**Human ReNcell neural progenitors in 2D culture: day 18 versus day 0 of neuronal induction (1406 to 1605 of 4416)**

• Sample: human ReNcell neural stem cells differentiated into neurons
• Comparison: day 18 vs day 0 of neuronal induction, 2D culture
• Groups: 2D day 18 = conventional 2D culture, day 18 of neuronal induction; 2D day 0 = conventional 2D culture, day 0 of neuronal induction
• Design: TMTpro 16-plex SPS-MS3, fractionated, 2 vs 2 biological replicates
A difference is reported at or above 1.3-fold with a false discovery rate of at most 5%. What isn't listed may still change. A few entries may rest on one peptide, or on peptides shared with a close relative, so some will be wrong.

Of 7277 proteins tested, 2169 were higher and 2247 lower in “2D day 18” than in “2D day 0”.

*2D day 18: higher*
FIG4 (Polyphosphoinositide phosphatase) [Q92562]: 2.3-fold, 2/2 agree; EXD2 (Exonuclease 3'-5' domain-containing protein 2) [Q9NVH0]: 2.3-fold, 2/2 agree; DPYSL2 (Dihydropyrimidinase-related protein 2) [Q16555]: 2.3-fold, 2/2 agree; HAGHL (Hydroxyacylglutathione hydrolase-like protein) [Q6PII5]: 2.3-fold, 2/2 agree; GGPS1 (Geranylgeranyl pyrophosphate synthase) [O95749]: 2.3-fold, 2/2 agree; AK1 (Adenylate kinase isoenzyme 1) [P00568]: 2.3-fold, 2/2 agree; PHLDA3 (Pleckstrin homology-like domain family A member 3) [Q9Y5J5]: 2.3-fold, 2/2 agree; ITFG1 (T-cell immunomodulatory protein) [Q8TB96]: 2.3-fold, 2/2 agree; SNX13 (Sorting nexin-13) [Q9Y5W8]: 2.3-fold, 2/2 agree; MYO6 (Unconventional myosin-VI) [Q9UM54]: 2.3-fold, 2/2 agree; FGD3 (FYVE, RhoGEF and PH domain-containing protein 3) [Q5JSP0]: 2.3-fold, 2/2 agree; TMLHE (Trimethyllysine dioxygenase, mitochondrial) [Q9NVH6]: 2.2-fold, 2/2 agree; TAP1 (Antigen peptide transporter 1) [Q03518]: 2.2-fold, 2/2 agree; MOB3B (MOB kinase activator 3B) [Q86TA1]: 2.2-fold, 2/2 agree; ZFYVE26 (Zinc finger FYVE domain-containing protein 26) [Q68DK2]: 2.2-fold, 2/2 agree; FERMT2 (Fermitin family homolog 2) [Q96AC1]: 2.2-fold, 2/2 agree; CD81 (CD81 antigen) [P60033]: 2.2-fold, 2/2 agree; SCRN1 (Secernin-1) [Q12765]: 2.2-fold, 2/2 agree; NADK2 (NAD kinase 2, mitochondrial) [Q4G0N4]: 2.2-fold, 2/2 agree; ITGAV (Integrin alpha-V) [P06756]: 2.2-fold, 2/2 agree; CCDC88C (Protein Daple) [Q9P219]: 2.2-fold, 2/2 agree; GNG11 (Guanine nucleotide-binding protein G(I)/G(S)/G(O) subunit gamma-11) [P61952]: 2.2-fold, 2/2 agree; ELAVL3 (ELAV-like protein 3) [Q14576]: 2.2-fold, 2/2 agree; IGSF8 (Immunoglobulin superfamily member 8) [Q969P0]: 2.2-fold, 2/2 agree; ETFA (Electron transfer flavoprotein subunit alpha, mitochondrial) [P13804]: 2.2-fold, 2/2 agree; MTM1 (Myotubularin) [Q13496]: 2.2-fold, 2/2 agree; ANKIB1 (Ankyrin repeat and IBR domain-containing protein 1) [Q9P2G1]: 2.2-fold, 2/2 agree; ANO10 (Anoctamin-10) [Q9NW15]: 2.2-fold, 2/2 agree; CTH (Cystathionine gamma-lyase) [P32929]: 2.2-fold, 2/2 agree.
LRRC57 (Leucine-rich repeat-containing protein 57) [Q8N9N7]: 2.2-fold, 2/2 agree; SEC14L2 (SEC14-like protein 2) [O76054]: 2.2-fold, 2/2 agree; ERLIN2 (Erlin-2) [O94905]: 2.2-fold, 2/2 agree; ALDH7A1 (Alpha-aminoadipic semialdehyde dehydrogenase) [P49419]: 2.2-fold, 2/2 agree; HPR (Haptoglobin-related protein) [P00739]: 2.2-fold, 2/2 agree; HADHB (Trifunctional enzyme subunit beta, mitochondrial) [P55084]: 2.2-fold, 2/2 agree; WSCD1 (Sialate:O-sulfotransferase 1) [Q658N2]: 2.2-fold, 2/2 agree; PLPP3 (Phospholipid phosphatase 3) [O14495]: 2.2-fold, 2/2 agree; SUCO (SUN domain-containing ossification factor) [Q9UBS9]: 2.2-fold, 2/2 agree; TBC1D17 (TBC1 domain family member 17) [Q9HA65]: 2.2-fold, 2/2 agree; APPL2 (DCC-interacting protein 13-beta) [Q8NEU8]: 2.2-fold, 2/2 agree; LNPK (Endoplasmic reticulum junction formation protein lunapark) [Q9C0E8]: 2.2-fold, 2/2 agree; ANKFY1 (Rabankyrin-5) [Q9P2R3]: 2.2-fold, 2/2 agree; FRMD8 (FERM domain-containing protein 8) [Q9BZ67]: 2.2-fold, 2/2 agree; BCKDHA (2-oxoisovalerate dehydrogenase subunit alpha, mitochondrial) [P12694]: 2.2-fold, 2/2 agree; PEX2 (Peroxisome biogenesis factor 2) [P28328]: 2.2-fold, 2/2 agree; MECP2 (Methyl-CpG-binding protein 2) [P51608]: 2.2-fold, 2/2 agree; SEPTIN8 (Septin-8) [Q92599]: 2.2-fold, 2/2 agree; CMBL (Carboxymethylenebutenolidase homolog) [Q96DG6]: 2.2-fold, 2/2 agree; PLXDC2 (Plexin domain-containing protein 2) [Q6UX71]: 2.2-fold, 2/2 agree; NIT1 (Deaminated glutathione amidase) [Q86X76]: 2.2-fold, 2/2 agree; PURA (Transcriptional activator protein Pur-alpha) [Q00577]: 2.2-fold, 2/2 agree; SESN3 (Sestrin-3) [P58005]: 2.2-fold, 2/2 agree; TATDN3 (Deoxyribonuclease TATDN3) [Q17R31]: 2.2-fold, 2/2 agree; IQSEC1 (IQ motif and SEC7 domain-containing protein 1) [Q6DN90]: 2.2-fold, 2/2 agree; DEPTOR (DEP domain-containing mTOR-interacting protein) [Q8TB45]: 2.2-fold, 2/2 agree; FGGY (FGGY carbohydrate kinase domain-containing protein) [Q96C11]: 2.2-fold, 2/2 agree; SPTAN1 (Spectrin alpha chain, non-erythrocytic 1) [Q13813]: 2.2-fold, 2/2 agree; TMEM68 (DGAT1/2-independent enzyme synthesizing storage lipids) [Q96MH6]: 2.2-fold, 2/2 agree.
HAGH (Hydroxyacylglutathione hydrolase, mitochondrial) [Q16775]: 2.2-fold, 2/2 agree; PCDHB9 (Protocadherin beta-9) [Q9Y5E1]: 2.2-fold, 2/2 agree; CLCC1 (Chloride channel CLIC-like protein 1) [Q96S66]: 2.2-fold, 2/2 agree; GRAMD4 (GRAM domain-containing protein 4) [Q6IC98]: 2.2-fold, 2/2 agree; KLHL26 (Kelch-like protein 26) [Q53HC5]: 2.2-fold, 2/2 agree; TST (Thiosulfate sulfurtransferase) [Q16762]: 2.2-fold, 2/2 agree; MTMR1 (Phosphatidylinositol-3-phosphate phosphatase MTMR1) [Q13613]: 2.2-fold, 2/2 agree; IRF9 (Interferon regulatory factor 9) [Q00978]: 2.2-fold, 2/2 agree; VASN (Vasorin) [Q6EMK4]: 2.2-fold, 2/2 agree; MAPK12 (Mitogen-activated protein kinase 12) [P53778]: 2.2-fold, 2/2 agree; ZSCAN18 (Zinc finger and SCAN domain-containing protein 18) [Q8TBC5]: 2.2-fold, 2/2 agree; RAB29 (Ras-related protein Rab-7L1) [O14966]: 2.2-fold, 2/2 agree; PGAP1 (GPI inositol-deacylase) [Q75T13]: 2.2-fold, 2/2 agree; DNALI1 (Axonemal dynein light intermediate polypeptide 1) [O14645]: 2.2-fold, 2/2 agree; DOCK6 (Dedicator of cytokinesis protein 6) [Q96HP0]: 2.2-fold, 2/2 agree; BMP1 (Bone morphogenetic protein 1) [P13497]: 2.2-fold, 2/2 agree; HEXA (Beta-hexosaminidase subunit alpha) [P06865]: 2.2-fold, 2/2 agree; DHRS1 (Dehydrogenase/reductase SDR family member 1) [Q96LJ7]: 2.2-fold, 2/2 agree; NCAM1 (Neural cell adhesion molecule 1) [P13591]: 2.2-fold, 2/2 agree; PAK3 (Serine/threonine-protein kinase PAK 3) [O75914]: 2.2-fold, 2/2 agree; SNX14 (Sorting nexin-14) [Q9Y5W7]: 2.2-fold, 2/2 agree; EIF4A2 (Eukaryotic initiation factor 4A-II) [Q14240]: 2.2-fold, 2/2 agree; TSC22D4 (TSC22 domain family protein 4) [Q9Y3Q8]: 2.2-fold, 2/2 agree; MACROD1 (ADP-ribose glycohydrolase MACROD1) [Q9BQ69]: 2.2-fold, 2/2 agree; PALMD (Palmdelphin) [Q9NP74]: 2.2-fold, 2/2 agree; GNPDA2 (Glucosamine-6-phosphate deaminase 2) [Q8TDQ7]: 2.2-fold, 2/2 agree; FAM167A (Protein FAM167A) [Q96KS9]: 2.2-fold, 2/2 agree; MBOAT7 (Membrane-bound acylglycerophosphatidylinositol O-acyltransferase MBOAT7) [Q96N66]: 2.2-fold, 2/2 agree; GPM6A (Neuronal membrane glycoprotein M6-a) [P51674]: 2.2-fold, 2/2 agree.
GPC6 (Glypican-6) [Q9Y625]: 2.2-fold, 2/2 agree; CKB (Creatine kinase B-type) [P12277]: 2.2-fold, 2/2 agree; SCOC (Short coiled-coil protein) [Q9UIL1]: 2.2-fold, 2/2 agree; ABHD4 ((Lyso)-N-acylphosphatidylethanolamine lipase) [Q8TB40]: 2.2-fold, 2/2 agree; HSD17B4 (Peroxisomal multifunctional enzyme type 2) [P51659]: 2.2-fold, 2/2 agree; DCXR (L-xylulose reductase) [Q7Z4W1]: 2.2-fold, 2/2 agree; ERBB2 (Receptor tyrosine-protein kinase erbB-2) [P04626]: 2.2-fold, 2/2 agree; WASF2 (Actin-binding protein WASF2) [Q9Y6W5]: 2.2-fold, 2/2 agree; SERGEF (Secretion-regulating guanine nucleotide exchange factor) [Q9UGK8]: 2.2-fold, 2/2 agree; PLSCR3 (Phospholipid scramblase 3) [Q9NRY6]: 2.2-fold, 2/2 agree; ABCD4 (Lysosomal cobalamin transporter ABCD4) [O14678]: 2.2-fold, 2/2 agree; S100B (Protein S100-B) [P04271]: 2.2-fold, 2/2 agree; APBB1 (Amyloid beta precursor protein binding family B member 1) [O00213]: 2.2-fold, 2/2 agree.

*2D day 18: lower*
TTF2 (Transcription termination factor 2) [Q9UNY4]: 2-fold, 2/2 agree; NAP1L1 (Nucleosome assembly protein 1-like 1) [P55209]: 2-fold, 2/2 agree; KIN (DNA/RNA-binding protein KIN17) [O60870]: 2-fold, 2/2 agree; UNG (Uracil-DNA glycosylase) [P13051]: 2-fold, 2/2 agree; RNF181 (E3 ubiquitin-protein ligase RNF181) [Q9P0P0]: 2-fold, 2/2 agree; SF3B2 (Splicing factor 3B subunit 2) [Q13435]: 2-fold, 2/2 agree; COA7 (Cytochrome c oxidase assembly factor 7) [Q96BR5]: 2-fold, 2/2 agree; GTF2A1 (Transcription initiation factor IIA subunit 1) [P52655]: 2-fold, 2/2 agree; RPL23A (Large ribosomal subunit protein uL23) [P62750]: 2-fold, 2/2 agree; DAXX (Death domain-associated protein 6) [Q9UER7]: 2-fold, 2/2 agree; TAF4 (Transcription initiation factor TFIID subunit 4) [O00268]: 2-fold, 2/2 agree; THUMPD2 (U6 snRNA (guanine-N(2))-methyltransferase THUMPD2) [Q9BTF0]: 2-fold, 2/2 agree; SMS (Spermine synthase) [P52788]: 2-fold, 2/2 agree; SYNJ2 (Synaptojanin-2) [O15056]: 2-fold, 2/2 agree; HIRA (Protein HIRA) [P54198]: 2-fold, 2/2 agree; POLK (DNA polymerase kappa) [Q9UBT6]: 2-fold, 2/2 agree; FADS2 (Acyl-CoA 6-desaturase) [O95864]: 2-fold, 2/2 agree.
RSL24D1 (Probable ribosome biogenesis protein RLP24) [Q9UHA3]: 2-fold, 2/2 agree; POLR1B (DNA-directed RNA polymerase I subunit RPA2) [Q9H9Y6]: 2-fold, 2/2 agree; PAF1 (RNA polymerase II-associated factor 1 homolog) [Q8N7H5]: 2-fold, 2/2 agree; CWC15 (Spliceosome-associated protein CWC15 homolog) [Q9P013]: 2-fold, 2/2 agree; CDC27 (Cell division cycle protein 27 homolog) [P30260]: 2-fold, 2/2 agree; METTL15 (12S rRNA N(4)-cytidine methyltransferase METTL15) [A6NJ78]: 2-fold, 2/2 agree; DHX16 (Pre-mRNA-splicing factor ATP-dependent RNA helicase DHX16) [O60231]: 2-fold, 2/2 agree; RMND5A (E3 ubiquitin-protein transferase RMND5A) [Q9H871]: 2-fold, 2/2 agree; PSTPIP2 (Proline-serine-threonine phosphatase-interacting protein 2) [Q9H939]: 2-fold, 2/2 agree; GRAMD1C (Protein Aster-C) [Q8IYS0]: 2-fold, 2/2 agree; SRFBP1 (Serum response factor-binding protein 1) [Q8NEF9]: 2-fold, 2/2 agree; ARL6IP4 (ADP-ribosylation factor-like protein 6-interacting protein 4) [Q66PJ3]: 2-fold, 2/2 agree; CDK13 (Cyclin-dependent kinase 13) [Q14004]: 2-fold, 2/2 agree; SART1 (U4/U6.U5 tri-snRNP-associated protein 1) [O43290]: 2-fold, 2/2 agree; PDCD10 (Programmed cell death protein 10) [Q9BUL8]: 2-fold, 2/2 agree; LBR (Delta(14)-sterol reductase LBR) [Q14739]: 2-fold, 2/2 agree; GEMIN5 (Gem-associated protein 5) [Q8TEQ6]: 2-fold, 2/2 agree.
THOC2 (THO complex subunit 2) [Q8NI27]: 2-fold, 2/2 agree; GLRX3 (Glutaredoxin-3) [O76003]: 2-fold, 2/2 agree; L3MBTL3 (Lethal(3)malignant brain tumor-like protein 3) [Q96JM7]: 2-fold, 2/2 agree; ATR (Serine/threonine-protein kinase ATR) [Q13535]: 2-fold, 2/2 agree; POGLUT3 (Protein O-glucosyltransferase 3) [Q7Z4H8]: 2-fold, 2/2 agree; STEEP1 (STING ER exit protein) [Q9H5V9]: 2-fold, 2/2 agree; OFD1 (Centriole and centriolar satellite protein OFD1) [O75665]: 2-fold, 2/2 agree; KIAA2012 (Uncharacterized protein KIAA2012) [Q0VF49]: 2-fold, 2/2 agree; YY1 (Transcriptional repressor protein YY1) [P25490]: 2-fold, 2/2 agree; DUS1L (tRNA-dihydrouridine(16/17) synthase [NAD(P)(+)]-like) [Q6P1R4]: 2-fold, 2/2 agree; ATXN2L (Ataxin-2-like protein) [Q8WWM7]: 2-fold, 2/2 agree; RCOR2 (REST corepressor 2) [Q8IZ40]: 2-fold, 2/2 agree; SPDL1 (Protein Spindly) [Q96EA4]: 2-fold, 2/2 agree; CTPS1 (CTP synthase 1) [P17812]: 2-fold, 2/2 agree; PFKFB4 (6-phosphofructo-2-kinase/fructose-2,6-bisphosphatase 4) [Q16877]: 2-fold, 2/2 agree; SUMO1 (Small ubiquitin-related modifier 1) [P63165]: 2-fold, 2/2 agree; PDCL3 (Phosducin-like protein 3) [Q9H2J4]: 2-fold, 2/2 agree.
ORC2 (Origin recognition complex subunit 2) [Q13416]: 2-fold, 2/2 agree; CIAPIN1 (Anamorsin) [Q6FI81]: 2-fold, 2/2 agree; RRP12 (RRP12-like protein) [Q5JTH9]: 2-fold, 2/2 agree; DNAAF2 (Protein kintoun) [Q9NVR5]: 2-fold, 2/2 agree; ZBED4 (Zinc finger BED domain-containing protein 4) [O75132]: 2-fold, 2/2 agree; WRN (Bifunctional 3'-5' exonuclease/ATP-dependent helicase WRN) [Q14191]: 2-fold, 2/2 agree; CBSL (Cystathionine beta-synthase-like protein) [P0DN79]: 2-fold, 2/2 agree; POP5 (Ribonuclease P/MRP protein subunit POP5) [Q969H6]: 2-fold, 2/2 agree; PIH1D1 (PIH1 domain-containing protein 1) [Q9NWS0]: 2-fold, 2/2 agree; UBE2D3 (Ubiquitin-conjugating enzyme E2 D3) [P61077]: 2-fold, 2/2 agree; POLR3A (DNA-directed RNA polymerase III subunit RPC1) [O14802]: 2-fold, 2/2 agree; APEX2 (DNA-(apurinic or apyrimidinic site) endonuclease 2) [Q9UBZ4]: 2-fold, 2/2 agree; PM20D2 (Xaa-Arg dipeptidase) [Q8IYS1]: 2-fold, 2/2 agree; CSDE1 (Cold shock domain-containing protein E1) [O75534]: 1.9-fold, 2/2 agree; TXLNA (Alpha-taxilin) [P40222]: 1.9-fold, 2/2 agree; HEATR3 (HEAT repeat-containing protein 3) [Q7Z4Q2]: 1.9-fold, 2/2 agree; EIF3M (Eukaryotic translation initiation factor 3 subunit M) [Q7L2H7]: 1.9-fold, 2/2 agree.
SH3BP4 (SH3 domain-binding protein 4) [Q9P0V3]: 1.9-fold, 2/2 agree; UBE2B (Ubiquitin-conjugating enzyme E2 B) [P63146]: 1.9-fold, 2/2 agree; RBM8A (RNA-binding protein 8A) [Q9Y5S9]: 1.9-fold, 2/2 agree; FIP1L1 (Pre-mRNA 3'-end-processing factor FIP1) [Q6UN15]: 1.9-fold, 2/2 agree; KBTBD6 (Kelch repeat and BTB domain-containing protein 6) [Q86V97]: 1.9-fold, 2/2 agree; RCOR1 (REST corepressor 1) [Q9UKL0]: 1.9-fold, 2/2 agree; DIAPH1 (Protein diaphanous homolog 1) [O60610]: 1.9-fold, 2/2 agree; CEP131 (Centrosomal protein of 131 kDa) [Q9UPN4]: 1.9-fold, 2/2 agree; SP3 (Transcription factor Sp3) [Q02447]: 1.9-fold, 2/2 agree; ZFAND6 (AN1-type zinc finger protein 6) [Q6FIF0]: 1.9-fold, 2/2 agree; HNRNPD (Heterogeneous nuclear ribonucleoprotein D0) [Q14103]: 1.9-fold, 2/2 agree; CHERP (Calcium homeostasis endoplasmic reticulum protein) [Q8IWX8]: 1.9-fold, 2/2 agree; POLR3C (DNA-directed RNA polymerase III subunit RPC3) [Q9BUI4]: 1.9-fold, 2/2 agree; FSAF1 (40S small subunit processome assembly factor 1) [Q8NDD1]: 1.9-fold, 2/2 agree; PDCD2 (Programmed cell death protein 2) [Q16342]: 1.9-fold, 2/2 agree; NAA25 (N-alpha-acetyltransferase 25, NatB auxiliary subunit) [Q14CX7]: 1.9-fold, 2/2 agree; NGDN (Neuroguidin) [Q8NEJ9]: 1.9-fold, 2/2 agree.
NAAA (N-acylethanolamine-hydrolyzing acid amidase) [Q02083]: 1.9-fold, 2/2 agree; WDR70 (WD repeat-containing protein 70) [Q9NW82]: 1.9-fold, 2/2 agree; POLR1E (DNA-directed RNA polymerase I subunit RPA49) [Q9GZS1]: 1.9-fold, 2/2 agree; PAPOLG (Poly(A) polymerase gamma) [Q9BWT3]: 1.9-fold, 2/2 agree; ATXN7L3B (Ataxin-7-like protein 3B) [Q96GX2]: 1.9-fold, 2/2 agree; BAZ2B (Bromodomain adjacent to zinc finger domain protein 2B) [Q9UIF8]: 1.9-fold, 2/2 agree; ARID2 (AT-rich interactive domain-containing protein 2) [Q68CP9]: 1.9-fold, 2/2 agree; PAK1IP1 (p21-activated protein kinase-interacting protein 1) [Q9NWT1]: 1.9-fold, 2/2 agree; FTSJ3 (pre-rRNA 2'-O-ribose RNA methyltransferase FTSJ3) [Q8IY81]: 1.9-fold, 2/2 agree; PAPOLA (Poly(A) polymerase alpha) [P51003]: 1.9-fold, 2/2 agree; HMOX1 (Heme oxygenase 1) [P09601]: 1.9-fold, 2/2 agree; RPL19 (Large ribosomal subunit protein eL19) [P84098]: 1.9-fold, 2/2 agree; HYPK (Huntingtin-interacting protein K) [Q9NX55]: 1.9-fold, 2/2 agree; YTHDC2 (3'-5' RNA helicase YTHDC2) [Q9H6S0]: 1.9-fold, 2/2 agree; LUC7L3 (Luc7-like protein 3) [O95232]: 1.9-fold, 2/2 agree.